== Rattus norvegicus Sec22b Vesicle-trafficking protein SEC22b ==

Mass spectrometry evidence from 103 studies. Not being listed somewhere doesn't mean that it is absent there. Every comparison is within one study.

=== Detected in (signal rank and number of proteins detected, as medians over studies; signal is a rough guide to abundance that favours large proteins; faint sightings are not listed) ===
* INS-1E cells: no. 250 of 6300 (2 studies, 220 to 290)
* Sertoli cells: no. 230 of 4400 (1 study)
* prostate: no. 240 of 3900 (1 study)
* spermatocytes: no. 320 of 4300 (1 study)
* spermatids: no. 410 of 4200 (1 study)
* cultured neuronal cells: no. 510 of 6300 (1 study)
* bone marrow mesenchymal stromal cells: no. 680 of 7300 (1 study)
* INS-1 832/13 cells: no. 470 of 3200 (1 study)
* cerebellum molecular layer: no. 600 of 5100 (1 study)
* cerebellar white matter: no. 590 of 4900 (1 study)
* blood: no. 320 of 1400 (1 study)
* NR8383 macrophages: no. 380 of 1300 (1 study)
* oligodendrocyte precursor cells: no. 610 of 3400 (1 study)
* spinal cord: no. 830 of 5500 (4 studies, 610 to 2500)
* glomerulus: no. 880 of 6200 (1 study)
* cardiac fibroblasts: no. 600 of 2800 (1 study)
* cortical neurons: no. 670 of 3300 (2 studies, 520 to 810)
* cerebral cortex: no. 740 of 3900 (1 study)
* C6 cells: no. 390 of 1100 (2 studies, 310 to 470)
* RCS cells: no. 740 of 3400 (1 study)
* astrocytes: no. 610 of 2200 (2 studies, 480 to 730)
* kidney tubules: no. 1000 of 5900 (1 study)
* atrial cardiomyocytes: no. 880 of 4400 (1 study)
* cochlea: no. 600 of 2000 (1 study)
* INS-1 cells: no. 980 of 5000 (1 study)
* NR8383 cells: no. 840 of 3700 (2 studies, 410 to 1300)
* lung: no. 1000 of 5100 (3 studies, 800 to 1500)
* medial prefrontal cortex: no. 970 of 4500 (1 study)
* liver: no. 840 of 3300 (13 studies, middle half 740 to 1100)
* right atrium: no. 1100 of 5700 (1 study)
* neurointermediate lobe of pituitary: no. 1300 of 7400 (2 studies, 1100 to 1600)
* hippocampus: no. 1100 of 4400 (9 studies, middle half 860 to 1200)
* submandibular gland: no. 1100 of 4700 (1 study)
* left atrium: no. 1200 of 5600 (1 study)
* primary hepatocytes: no. 760 of 2200 (1 study)
* testis: no. 920 of 3000 (4 studies, 580 to 1300)
* cardiomyocyte-neuron co-culture: no. 840 of 2500 (1 study)
* spleen: no. 880 of 2600 (1 study)
* R28 cells: no. 1100 of 4200 (1 study)
* medial amygdala: no. 1200 of 4500 (1 study)
* brain: no. 1100 of 3200 (9 studies, middle half 860 to 1400)
* neocortex: no. 1100 of 3300 (1 study)
* nucleus accumbens: no. 1500 of 5900 (2 studies)
* spinal dorsal horn: no. 790 of 1700 (1 study)
* biotube graft: no. 780 of 1600 (1 study)
* thymus: no. 1200 of 3800 (1 study)
* cardiomyocytes: no. 1200 of 3500 (4 studies, 820 to 1400)
* lateral septum: no. 1200 of 3800 (1 study)
* trigeminal ganglion: no. 1400 of 4800 (1 study)
* ovary: no. 1100 of 2400 (1 study)
* heart ventricle: no. 1000 of 2100 (1 study)
* left ventricle: no. 1600 of 5400 (1 study)
* right ventricle: no. 1800 of 5300 (1 study)
* PC12 cells: no. 1500 of 3700 (2 studies, 540 to 2500)
* skeletal muscle: no. 1200 of 2600 (2 studies, 1000 to 1500)
* heart left ventricle: no. 1500 of 3300 (3 studies, 1400 to 1700)
* heart: no. 1700 of 4400 (6 studies, 1400 to 2100)
* muscle: no. 1000 of 1400 (1 study)
* frontal cortex: no. 2000 of 5800 (2 studies, 1900 to 2100)
* colon: no. 1100 of 1800 (1 study)
* kidney: no. 1500 of 2900 (5 studies, 940 to 1900)
* primitive heart tube: no. 3300 of 7100 (1 study)
* heart primordium: no. 4200 of 7200 (1 study)

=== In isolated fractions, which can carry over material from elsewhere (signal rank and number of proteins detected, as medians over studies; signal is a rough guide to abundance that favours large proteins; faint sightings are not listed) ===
* INS-1E cells, membranes: no. 83 of 9300 (1 study)
* L6 myoblasts, membranes: no. 140 of 6200 (1 study)
* brain, synaptic vesicles: no. 290 of 3200 (1 study)
* liver, microsomes: no. 460 of 5400 (1 study)
* INS-1E cells, nucleus: no. 650 of 9300 (1 study)
* cardiomyocytes, membranes and myofilaments: no. 300 of 1500 (1 study)
* hippocampus, synaptoneurosomes: no. 500 of 3800 (1 study)
* prefrontal cortex, synaptosomes: no. 410 of 1800 (1 study)
* hippocampus, synaptosomes: no. 470 of 2100 (1 study)
* cultured neurons, membranes: no. 540 of 2300 (1 study)
* spermatids, manchette: no. 470 of 1700 (1 study)
* frontal cortex, synaptosomes: no. 1600 of 6700 (1 study)

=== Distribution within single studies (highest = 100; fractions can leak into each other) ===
* left atrium 100, right atrium 97, left ventricle 59, right ventricle 50
* liver 100, testis 88, brain 72, lung 58, down to heart 18
* fractions of INS-1E cells: membranes 100, whole 44, nucleus 25, cytoplasm 1

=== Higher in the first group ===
* angiotumoroid (tumor cells plus microvascular fragments) vs microvascular fragment spheroid — angiotumoroids of primary rat breast tumor cells co-cultured with adipose-derived microvascular fragments in low-attachment culture vs spheroids of rat adipose-derived microvascular fragments grown in low-attachment culture — 1.6-fold (n=4)
* myocardial infarction vs sham operation, 15 days after operation — heart tissue of rats — quantified only in MI day 15 (n=3)
* pregnancy (day 18 of gestation) vs non-pregnant — liver of adult female Wistar rats — 1.6-fold (n=7)
* ATG5 knockout vs wild type — rat PC12 cells (total cell lysate) — 1.9-fold (n=3)

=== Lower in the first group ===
* 3 days of differentiation vs undifferentiated myoblasts — membrane-enriched fraction of rat L6 myoblast cell line differentiated into myotubes — 1.6-fold (n=3)
* 7-day myotubes vs undifferentiated myoblasts — membrane-enriched fraction of rat L6 myoblast cell line differentiated into myotubes — 1.9-fold (n=3)

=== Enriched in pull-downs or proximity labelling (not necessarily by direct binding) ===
* UV crosslinking vs no UV, after pacSph labelling — streptavidin pull-downs of pacSph-labelled sphingolipid-protein complexes from Sgpl1-knockout rat Ins1E cells — 4.3-fold (n=4, technical repeats)

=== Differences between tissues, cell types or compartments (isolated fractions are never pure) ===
* cardiac fibroblasts vs cardiomyocytes — Rattus norvegicus — 2-fold higher (n=3)
* cytoplasm vs total lysate — Rattus norvegicus INS-1E cells — 56-fold lower (n=3)
* membrane fraction vs total lysate — Rattus norvegicus INS-1E cells — 1.9-fold higher (n=3)
* nucleus vs total lysate — Rattus norvegicus INS-1E cells — 1.8-fold lower (n=3)
* kidney vs liver — Rattus norvegicus — 1.8-fold lower (n=3)
* left atrium vs left ventricle — heart tissue of rats — 1.6-fold higher (n=3)
* skeletal muscle vs liver, both fresh frozen — Rattus norvegicus — 3.9-fold lower (n=4)
* right atrium vs right ventricle — heart tissue of rats — 1.9-fold higher (n=3)
* skeletal muscle vs heart — Rattus norvegicus — 2.1-fold higher (n=8, technical repeats)
* testis vs kidney — Rattus norvegicus — 1.8-fold higher (n=4)

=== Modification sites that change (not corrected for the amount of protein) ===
* S137 phosphorylation (Q4KM74): DNP vs untreated — differentiated rat L6 myotubes — 3.6-fold higher (n=4)
* S137 phosphorylation (Q4KM74): AICAR and A-769662 vs untreated — differentiated rat L6 myotubes — 2.2-fold higher (n=3)
* S137 phosphorylation (Q4KM74): TPA vs untreated — differentiated rat L6 myotubes — 3.2-fold higher (n=3)
* S137 phosphorylation (Q4KM74): hyperosmotic stress vs untreated — differentiated rat L6 myotubes — 9.1-fold higher (n=3)
* S168 phosphorylation (Q4KM74): aripiprazole vs untreated — differentiated rat L6 myotubes — quantified only in aripiprazole (n=4)
* S175 phosphorylation (Q4KM74): hyperosmotic stress vs untreated — differentiated rat L6 myotubes — 2.4-fold higher (n=3)
* S177 phosphorylation (Q4KM74): hyperosmotic stress vs untreated — differentiated rat L6 myotubes — 11-fold higher (n=3)